## Plasmodium falciparum HECT-type E3 ubiquitin transferase (PF3D7_1119400) [Q8IIH3]

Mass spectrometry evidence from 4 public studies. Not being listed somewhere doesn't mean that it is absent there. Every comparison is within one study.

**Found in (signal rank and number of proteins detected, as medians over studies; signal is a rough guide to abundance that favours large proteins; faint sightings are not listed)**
• gametocytes — no. 1200 of 4300 (1 study)
• cultured cells (Plasmodium falciparum with Homo sapiens) — no. 1500 of 2600 (1 study)
• cultured cells — no. 2000 of 3900 (2 studies, 1500 to 2500)
• asexual blood stage (Plasmodium falciparum with Homo sapiens) — no. 2700 of 5900 (1 study)

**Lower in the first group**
• GID2 knockout vs wild type — Plasmodium falciparum parasites in cultured human red blood cells, whole cell lysate — 1.6× (n=5)